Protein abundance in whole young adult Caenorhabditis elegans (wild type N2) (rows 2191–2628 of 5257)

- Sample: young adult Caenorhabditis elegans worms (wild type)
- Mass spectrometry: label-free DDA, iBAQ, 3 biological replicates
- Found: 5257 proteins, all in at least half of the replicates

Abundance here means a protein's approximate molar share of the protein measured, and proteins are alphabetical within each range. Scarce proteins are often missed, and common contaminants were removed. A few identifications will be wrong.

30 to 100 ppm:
Gene	Protein name
C39H7.4	MARVEL domain-containing protein
CELE_Y79H2A.2	MARVEL domain-containing protein
cogc-5	Conserved oligomeric Golgi complex subunit 5
gck-3	Germinal center kinase 3
hgrs-1	Hepatocyte growth factor-regulated tyrosine kinase substrate
kola-4	VWFA domain-containing protein
mpst-4	Putative thiosulfate sulfurtransferase mpst-4
mrpl-16	Large ribosomal subunit protein uL16m
ndub-8	NADH dehydrogenase [ubiquinone] 1 beta subcomplex subunit 8, mitochondrial
pcp-1	Putative serine protease pcp-1
pcp-3	Peptidase S28

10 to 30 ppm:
Gene	Protein name
3E324	WD repeat-containing protein 55
aat-3	Large neutral amino acids transporter small subunit 1
abhd-11.2	sn-1-specific diacylglycerol lipase ABHD11
acds-10	Acyl-CoA dehydrogenase family member 11
acox-3	Acyl-coenzyme A oxidase acox-3
agef-1	SEC7 domain-containing protein
agt-1	Methylated-DNA--protein-cysteine methyltransferase
ain-1	ALG-1 INteracting protein
aman-1	Alpha-mannosidase
amt-4	Ammonium transporter
arx-7	Actin-related protein 2/3 complex subunit 5
B0280.9	U3 small nucleolar RNA-associated protein 18 homolog
B0464.6	Uncharacterized protein B0464.6
B0495.9	Uncharacterized protein B0495.9
ben-1	Tubulin beta chain
bus-5	dTDP-D-glucose 4,6-dehydratase
C01H6.8	Sensitive to high expression protein 9, mitochondrial
C02C2.6	TIP41-like protein
C04G6.4	Protein TIC
C04H5.1	Multifunctional methyltransferase subunit TRM112-like protein
C08E8.4	NADAR domain-containing protein
C10C5.3	Aminoacylase-1
C10C5.4	Aminoacylase-1
C11H1.9	CRAL-TRIO domain-containing protein
C16C10.8	Uncharacterized protein C16C10.8
C18B2.4	GRAM domain-containing protein
C24G6.8	Probable peptidyl-tRNA hydrolase 2
C27F2.10	PCI domain-containing protein 2 homolog
C27F2.4	Methyltransferase BUD23
C29F3.7	CUB-like domain-containing protein
C29F7.3	UMP-CMP kinase 1
C30H6.8	protein-disulfide reductase
C35D10.6	NADP-dependent oxidoreductase domain-containing protein
C39E9.8	DUF19 domain-containing protein
C41G11.1	Calcineurin-like phosphoesterase domain-containing protein
C43E11.9	60S ribosome subunit biogenesis protein NIP7 homolog
C44E4.5	NudC domain-containing protein 1
C46C2.2	Major facilitator superfamily (MFS) profile domain-containing protein
C47G2.3	Mitochondrial import inner membrane translocase subunit tim-22
C48B4.10	Uncharacterized protein C48B4.10
C49A9.9	FHA domain-containing protein
C50F4.16	Uridine diphosphate glucose pyrophosphatase NUDT14
C55A6.12	THAP4-like heme-binding beta-barrel domain-containing protein
C56A3.5	Leucine-rich repeat-containing protein
calu-2	EF-hand domain-containing protein
casc-3	Protein CASC3
cbd-1	Chitin-binding domain protein cbd-1
cdc-73	Cell division cycle protein 73
cdl-1	Histone RNA hairpin-binding protein
cec-4	Chromo domain-containing protein cec-4
CELE_D2030.3	Fanconi anemia group I protein
CELE_E04F6.8	Cuticle protein
CELE_E04F6.9	Periplasmic protein
CELE_F09E5.7	PI31_Prot_N domain-containing protein
CELE_F10A3.17	DUF38 domain-containing protein
CELE_F10C1.9	LZ_Tnp_IS66 domain-containing protein
CELE_F13H10.8	Small subunit of serine palmitoyltransferase
CELE_F17A9.5	NADH:flavin oxidoreductase/NADH oxidase N-terminal domain-containing protein
CELE_F23F1.5	Snurportin-1
CELE_F31D4.2	Sugar phosphate phosphatase
CELE_F35H10.6	Spindle and kinetochore-associated protein 2
CELE_F38B6.4	Trifunctional purine biosynthetic protein adenosine-3
CELE_F40F4.7	N-terminal methionine N(alpha)-acetyltransferase NatE
CELE_F41D9.2	DOMON domain-containing protein
CELE_F43D2.6	Uncharacterized protein
CELE_F47B8.8	Aminopeptidase N-like N-terminal domain-containing protein
CELE_F52C12.6	non-specific serine/threonine protein kinase
CELE_F52E1.14	ZP domain-containing protein
CELE_F52E4.5	Fucose-specific lectin
CELE_F56A11.5	MOSC domain-containing protein
CELE_F56C9.10	BCAS3 WD40 domain-containing protein
CELE_F56D3.1	Apple domain-containing protein
CELE_H05C05.1	RRM domain-containing protein
CELE_H34I24.2	CUB domain-containing protein
CELE_H40L08.1	UBX domain-containing protein
CELE_K03B4.1	Seryl-tRNA synthetase
CELE_K03B8.6	Uncharacterized protein
CELE_K06A5.2	DUF389 domain membrane protein
CELE_K10C3.5	Elongation factor-like 1
CELE_M01F1.4	Transmembrane protein 245
CELE_M04C9.3	Pyroglutamyl-peptidase 1
CELE_M05D6.2	T-complex protein 11-like protein 1
CELE_PDB1.1	Cation efflux protein cytoplasmic domain-containing protein
CELE_R06C1.4	RRM domain-containing protein
CELE_R07E3.1	Papain family cysteine protease
CELE_R119.3	DeHydrogenases, Short chain
CELE_R31.2	ANK_REP_REGION domain-containing protein
CELE_R74.8	RING-type domain-containing protein
CELE_T01B7.5	Sas10 C-terminal domain-containing protein
CELE_T02H6.1	WD_REPEATS_REGION domain-containing protein
CELE_T04A11.1	Phenazine biosynthesis-like domain-containing protein
CELE_T04G9.4	L-aminoadipate-semialdehyde dehydrogenase-phosphopantetheinyl transferase
CELE_T04G9.7	DUF148 domain-containing protein
CELE_T05C3.6	PLD phosphodiesterase domain-containing protein
CELE_T12D8.9	Protein PFC0760c-like
CELE_T16G1.6	CHK kinase-like domain-containing protein
CELE_T16G1.9	EIF3k
CELE_T19B4.5	Uncharacterized protein
CELE_T19D12.4	VWFA domain-containing protein
CELE_T22B3.3	Major sperm protein
CELE_T23G11.7	Vacuolar protein sorting-associated protein VTA1 homolog
CELE_T24A6.20	YitH/HolE acetyltransferase (GNAT) domain-containing protein
CELE_T26E3.4	RWD domain-containing protein
CELE_W02H5.8	Triokinase/FMN cyclase
CELE_W03F8.4	EKC/KEOPS complex subunit TPRKB
CELE_W09D10.4	Protein phosphatase
CELE_Y106G6D.8	Activin_recp domain-containing protein
CELE_Y106G6H.8	Transmembrane protein 256 homolog
CELE_Y12A6A.1	TPM domain-containing protein
CELE_Y17G7B.3	hydroxyacylglutathione hydrolase
CELE_Y23H5B.5	U3 small nucleolar RNA-associated protein 15 homolog
CELE_Y37E11B.5	tRNA-dihydrouridine(47) synthase
CELE_Y39G10AR.9	WD_REPEATS_REGION domain-containing protein
CELE_Y45F10D.7	WD_REPEATS_REGION domain-containing protein
CELE_Y46E12BL.2	Ribosomal RNA-processing protein 12-like conserved domain-containing protein
CELE_Y49E10.16	Fungal lipase-type domain-containing protein
CELE_Y50D7A.10	ADF-H domain-containing protein
CELE_Y54F10AL.1	GDT1 family protein
CELE_Y55F3AM.9	Ubiquitin carboxyl-terminal hydrolase
CELE_Y58A7A.1	Copper transport protein
CELE_Y65B4A.8	Cytidyltransferase-like domain-containing protein
CELE_Y71H2AM.1	N(6)-L-threonylcarbamoyladenine synthase
CELE_Y71H2B.2	Phosphorylated adapter RNA export protein
CELE_Y82E9BR.18	Nuclear export mediator factor NEMF
CELE_Y97E10AR.6	BSD domain-containing protein
CELE_ZC443.1	NADP-dependent oxidoreductase domain-containing protein
CELE_ZK1010.2	DUF155 domain-containing protein
CELE_ZK742.4	NADH:flavin oxidoreductase/NADH oxidase N-terminal domain-containing protein
CELE_ZK856.7	Secreted protein
cerk-1	Ceramide kinase 1
cfim-2	RRM domain-containing protein
cgr-1	CRAL-TRIO domain-containing protein
chat-1	CDC50 family protein chat-1
chpf-1	EF-hand domain-containing protein
cht-3	Chitinase-like protein C25A8.4
clec-209	C-type lectin domain-containing protein
clp-4	Calpain clp-4
cnep-1	CTD nuclear envelope phosphatase 1 homolog
cogc-6	Conserved oligomeric Golgi complex subunit 6
col-106	Nematode cuticle collagen N-terminal domain-containing protein
col-92	Nematode cuticle collagen N-terminal domain-containing protein
coq-5	2-methoxy-6-polyprenyl-1,4-benzoquinol methylase, mitochondrial
coq-8	Atypical kinase coq-8, mitochondrial
cox-10	Protoheme IX farnesyltransferase, mitochondrial
cpf-1	Cleavage stimulation factor 50 kDa subunit
cpn-4	Calponin-homology (CH) domain-containing protein
cpr-4	Cathepsin B-like cysteine proteinase 4
cpsf-3	Cleavage and polyadenylation specificity factor subunit 3
cpz-2	cathepsin X
cul-2	Cullin-2
cyn-10	Peptidyl-prolyl cis-trans isomerase 10
cyn-11	Peptidyl-prolyl cis-trans isomerase 11
cyp-34a8	CYtochrome P450 family
daf-18	Phosphatidylinositol 3,4,5-trisphosphate 3-phosphatase and dual-specificity protein phosphatase daf-18
daf-25	Dauer abnormal formation protein 25
dap-1	Mammalian cell Death Associated Protein related
dbr-1	Lariat debranching enzyme
dcp-66	Transcription factor dcp-66
ddb-1	DNA damage-binding protein 1
ddl-3	TPR_REGION domain-containing protein
ddx-23	Probable ATP-dependent RNA helicase DDX23
ddx-27	RNA helicase
dgn-1	Dystroglycan 1
dhp-1	Dihydropyrimidinase 1
dhp-2	Dihydropyrimidinase 2
dhs-2	17-beta-hydroxysteroid dehydrogenase type 6
dig-1	Mesocentin
disl-2	DIS3-like exonuclease 2
dnj-1	DnaJ homolog subfamily B member 1
dnj-10	DnaJ homolog dnj-10
dnj-2	DnaJ homolog dnj-2
dnj-25	Auxilin
dnj-9	J domain-containing protein
E02H1.6	Adenylate kinase isoenzyme 6 homolog
eak-7	MTOR-associated protein MEAK7
ech-8	Enoyl-CoA Hydratase
edc-3	DFDF domain-containing protein
egl-21	Carboxypeptidase E
eif-2bepsilon	Translation initiation factor eIF2B subunit epsilon
ekl-6	RTP1_C1 domain-containing protein
elb-1	RNA polymerase II transcription factor SIII p18 subunit
elpc-2	Elongator complex protein 2
emb-5	Suppressor of Ty 6 homolog
endu-1	Endoribonuclease endu-1
epn-1	ENTH domain-containing protein
ergi-3	Endoplasmic reticulum-Golgi intermediate compartment protein 3
erh-2	Enhancer of rudimentary homolog 2
erl-1	Erlin
ethe-1	Metallo-beta-lactamase domain-containing protein
exo-3	exodeoxyribonuclease III
exos-3	Exosome complex component RRP40
exos-4.1	Putative exosome complex component RRP41
F12F6.7	Probable DNA polymerase delta small subunit
F22B5.10	Calcium load-activated calcium channel homolog
F25B5.6	Putative folylpolyglutamate synthase
F37A4.1	Uncharacterized protein F37A4.1
F40A3.3	Phosphatidylethanolamine-binding protein homolog F40A3.3
F45G2.8	Mitochondrial import inner membrane translocase subunit tim-16
F52C9.3	Uncharacterized protein F52C9.3
F54A3.5	MICOS complex subunit Mic10
famh-136	FAM161 homolog famh-136
fipp-1	Pre-mRNA polyadenylation factor Fip1 domain-containing protein
fkb-1	Peptidyl-prolyl cis-trans isomerase
flad-1	Probable FAD synthase
fntb-1	Protein farnesyltransferase subunit beta
frm-1	Moesin/ezrin/radixin homolog 1
frm-4	FERM domain-containing protein
fut-3	Alpha-(1,3)-fucosyltransferase fut-3
gbf-1	Golgi-specific brefeldin A-resistance guanine nucleotide exchange factor 1 homolog
gcsh-1	Glycine cleavage system H protein
gex-4	GPN-loop GTPase 3
gfi-2	ANK_REP_REGION domain-containing protein
ggtb-1	Probable geranylgeranyl transferase type-2 subunit beta
gip-2	Gamma-tubulin interacting protein 2
gop-2	GPN-loop GTPase 1
grd-14	GRounDhog (Hedgehog-like family)
grl-7	Ground-like domain-containing protein
grld-1	RRM domain-containing protein
gst-13	glutathione transferase
gst-43	maleylacetoacetate isomerase
gtf-2f1	Transcription initiation factor IIF subunit alpha
H2KZ95	Protein-tyrosine-phosphatase
haf-3	ABC transmembrane type-1 domain-containing protein
ham-3	SWI/SNF chromatin-remodeling accessory subunit 1
hda-5	Histone deacetylase domain-containing protein
henn-1	Small RNA 2'-O-methyltransferase
hmgs-1	Hydroxymethylglutaryl-CoA synthase
hmp-1	Alpha-catenin-like protein hmp-1
hmt-1	Heavy metal tolerance factor 1
hpl-2	Chromobox protein homolog hpl-2
hrde-1	Argonaute protein hrde-1
ifa-3	Intermediate filament protein ifa-3
imb-2	Importin N-terminal domain-containing protein
inx-13	Innexin
isw-1	Chromatin-remodeling complex ATPase chain isw-1
itsn-1	Intersectin-1
kdp-1	KASH (Klarsicht/ANC-1/Syne Homology) Domain Protein
kin-10	Casein kinase II subunit beta
kin-36	Protein kinase domain-containing protein
klo-1	Glycoside hydrolase family 1 protein
kmo-1	Kynurenine 3-monooxygenase
krr-1	KRR1 small subunit processome component
lact-9	Beta-lactamase-related domain-containing protein
lbp-4	Fatty acid-binding protein homolog 4
lect-2	Leukocyte cell-derived chemotaxin-2 homolog
lelo-1	GSKIP domain-containing protein
let-413	Protein Scribble homolog let-413
lid-1	Abhydrolase domain-containing protein lid-1
lim-9	LIM zinc-binding domain-containing protein
lin-24	CABIT domain-containing protein
lipl-7	Lipase
lmd-3	Oxidation resistance protein 1
lntl-1	LIN-24 (Twenty-four) Like
lpd-6	Brix domain-containing protein
lpr-5	LiPocalin-Related protein
lron-8	LRRCT domain-containing protein
lst-4	Sorting nexin lst-4
lys-7	Lysozyme-like protein 7
M142.8	Protein-lysine N-methyltransferase M142.8
mac-1	Protein mac-1
map-1	Methionine aminopeptidase 1
mca-1	Plasma membrane calcium-transporting ATPase mca-1
mce-1	Methylmalonyl-CoA epimerase, mitochondrial
mcu-1	Calcium uniporter protein, mitochondrial
mdt-4	Mediator of RNA polymerase II transcription subunit 4
mec-17	Alpha-tubulin N-acetyltransferase 1
metl-18	protein-histidine N-methyltransferase
metl-9	DREV methyltransferase
mix-1	Mitotic chromosome and X-chromosome-associated protein mix-1
mlc-5	Myosin-2 essential light chain
mlp-1	Cysteine-rich protein 1
mlt-3	SAM domain-containing protein
mmab-1	Corrinoid adenosyltransferase MMAB
moc-1	MoaB/Mog domain-containing protein
mogs-1	Mannosyl-oligosaccharide glucosidase
mpk-1	Mitogen-activated protein kinase mpk-1
mre-11	Double-strand break repair protein mre-11
mrp-5	Multidrug resistance-associated protein 5
mrpl-10	Large ribosomal subunit protein uL10m
mrpl-13	Ribosomal protein L13
mrpl-15	Large ribosomal subunit protein uL15m
mrpl-40	Large ribosomal subunit protein mL40
mrps-14	Small ribosomal subunit protein uS14m
mrps-6	Small ribosomal subunit protein bS6m
mvb-12	Multivesicular body subunit 12A
nduf-2.2	Complex I-49kD
ndx-9	NAD-capped RNA hydrolase ndx-9
nep-1	Neprilysin-1
nfu-1	NFU1 iron-sulfur cluster scaffold homolog, mitochondrial
nhl-2	B box-type domain-containing protein
nhr-49	Nuclear hormone receptor family member nhr-49
npp-18	Nucleoporin SEH1
npp-22	Nucleoporin ndc-1
npp-5	Nuclear pore complex protein 5
nstp-4	UDP-N-acetylglucosamine/UDP-N-acetylgalactosamine transporter nstp-4
nsy-4	Clc-like protein
ntl-4	CCR4-NOT transcription complex subunit 4
nxnr-1	protein-disulfide reductase
obr-4	Oxysterol-binding protein
oxa-1	Membrane insertase YidC/Oxa/ALB C-terminal domain-containing protein
pafo-1	RNA polymerase II-associated factor 1 homolog
patr-1	Protein PAT1 homolog 1
pcbd-1	Putative pterin-4-alpha-carbinolamine dehydratase
pcp-5	Prolyl carboxy peptidase like protein 5
pfas-1	Probable phosphoribosylformylglycinamidine synthase
pfd-2	Prefoldin subunit 2
pfkb-1.2	6-phosphofructo-2-kinase/fructose-2,6-bisphosphatase
pgp-3	Multidrug resistance protein pgp-3
phf-10	PHD finger protein 10
phf-5	PHD finger-like domain-containing protein 5A
phip-1	Sex-regulated protein janus-B
pho-11	Putative acid phosphatase 11
pkc-2	Protein kinase C-like 2
pmp-1	ABC transporter domain-containing protein
pph-6	Serine/threonine-protein phosphatase 6 catalytic subunit
ppk-1	PIPK domain-containing protein
pps-1	Bifunctional 3'-phosphoadenosine 5'-phosphosulfate synthase pps-1
prmt-5	Protein arginine N-methyltransferase 5
pro-2	Nucleolar complex protein 2 homolog
pro-3	Protein SDA1 homolog
prp-3	U4/U6 small nuclear ribonucleoprotein Prp3
prx-3	Peroxisomal biogenesis factor 3
psd-1	Phosphatidylserine decarboxylase proenzyme, mitochondrial
ptps-1	Putative 6-pyruvoyl tetrahydrobiopterin synthase
puf-11	PUM-HD domain-containing protein
pxl-1	Paxillin homolog 1
pycr-4	Putative pyrroline-5-carboxylate reductase 4
Q19583	Uridine kinase
Q93521	
rab-14	Ras-related protein Rab-14
rab-33	Ras-related protein Rab-33
rab-6.1	Ras-related protein rab-6.1
rap-2	small monomeric GTPase
rbm-26	C3H1-type domain-containing protein
rer-1	Protein RER1 homolog
rfc-3	Replication factor C subunit 3
rfc-4	Replication factor C subunit 4
rfl-1	NEDD8-activating enzyme E1 catalytic subunit
rfp-1	E3 ubiquitin-protein ligase bre-1
ric-8	Chaperone ric-8
riok-1	Serine/threonine-protein kinase RIO1
rnp-2	RRM domain-containing protein
rod-1	Kinetochore-associated protein rod-1
rpac-19	Probable DNA-directed RNA polymerases I and III subunit RPAC2
rpb-3	DNA-directed RNA polymerase RpoA/D/Rpb3-type domain-containing protein
rpb-7	DNA-directed RNA polymerase II subunit RPB7
rpb-9	DNA-directed RNA polymerase II subunit rpb-9
rrp-1	Ribosomal RNA processing protein 1 homolog
rsa-1	Serine/threonine-protein phosphatase 2A regulatory subunit rsa-1
sacm-1l	Phosphatidylinositol-3-phosphatase SAC1
saps-1	Serine/threonine-protein phosphatase 6 regulatory subunit
sars-2	serine--tRNA ligase
scav-3	Sensory neuron membrane protein 2
scc-3	Cohesin subunit scc-3
sec-62	Translocation protein SEC62
sel-1	S5 DRBM domain-containing protein
sftb-6	Splicing factor 3B subunit 6-like protein
sgk-1	Serine/threonine-protein kinase sgk-1
skat-1	Probable amino acid transporter skat-1
skpo-3	peroxidase
slc-36.2	Amino acid transporter transmembrane domain-containing protein
smk-1	Serine/threonine-protein phosphatase 4 regulatory subunit 3-like central domain-containing protein
snfc-5	SWI/SNF Subunit INI1 DNA binding domain-containing protein
soc-2	Leucine-rich repeat protein soc-2
spat-2	Protein lilliputian
spd-5	Spindle-defective protein 5
spds-1	PABS domain-containing protein
sptl-2	Serine palmitoyltransferase 2
ssup-72	RNA polymerase II subunit A C-terminal domain phosphatase ssup-72
stim-1	Stromal interaction molecule 1
suf-1	Suppressor of forked domain-containing protein
suox-1	sulfite oxidase
swan-1	WD_REPEATS_REGION domain-containing protein
syf-1	Pre-mRNA-splicing factor SYF1
syf-3	Pre-mRNA-splicing factor Syf1/CRNKL1-like C-terminal HAT-repeats domain-containing protein
syx-4	Putative syntaxin-4
syx-7	t-SNARE coiled-coil homology domain-containing protein
T01G9.2	PHAF1 protein T01G9.2
T09A5.5	Uncharacterized protein T09A5.5
T16G12.1	Putative aminopeptidase-2
T19C3.4	Uncharacterized protein T19C3.4
T20B12.3	Uncharacterized protein T20B12.3
tads-1	Replication termination factor 2
tag-72	mRNA cap guanine-N(7) methyltransferase
tag-96	Galactokinase
tdp-1	Tar DNA-binding protein homolog 1
thoc-7	THO complex subunit 7 homolog
tiar-2	RRM domain-containing protein
tmed-1	GOLD domain-containing protein
tmem-131	Transmembrane protein 131 homolog
tmem-208	Transmembrane protein 208
tni-1	Troponin I 1
toe-1	HEAT repeat-containing protein 1 homolog
top-1	DNA topoisomerase 1
tppp-1	Tubulin polymerization-promoting protein homolog
tps-2	Alpha,alpha-trehalose-phosphate synthase [UDP-forming] 2
tpst-1	Protein-tyrosine sulfotransferase A
tpxl-1	TPX2 domain-containing protein
trmt-6	tRNA (adenine(58)-N(1))-methyltransferase non-catalytic subunit TRM6
trxr-1	Thioredoxin reductase 1
tsr-2	Pre-rRNA-processing protein TSR2 homolog
tth-1	Thymosin beta
ttr-2	Transthyretin-like protein 2
ttr-24	TransThyretin-Related family domain
ubql-1	Ubiquilin
uev-1	Ubiquitin-conjugating enzyme E2 variant 1
ufd-2	Ubiquitin conjugation factor E4 ufd-2
ugt-16	UDP-glucuronosyltransferase
ugt-29	glucuronosyltransferase
ule-1	Chitin-binding type-2 domain-containing protein
unc-1	Protein unc-1
unc-37	Transcription factor unc-37
unc-59	Septin
unc-94	Tropomodulin
unc-97	LIM domain-containing protein unc-97
usip-1	U6 snRNA-specific terminal uridylyltransferase
vps-32.1	Charged multivesicular body protein 4b
xpo-3	Exportin-T
Y106G6E.4	Probable 5-formyltetrahydrofolate cyclo-ligase
Y18D10A.9	Probable cytosolic iron-sulfur protein assembly protein CIAO1 homolog
Y45G12B.2	Zinc finger protein-like 1 homolog
Y71F9B.2	Phosphatidate cytidylyltransferase, mitochondrial
ymel-1	ATP-dependent zinc metalloprotease YME1 homolog
zfr-1	DZF domain-containing protein
zig-1	Zwei Ig domain protein zig-1
zipt-9	Zinc transporter ZIP9
zyx-1	Zyxin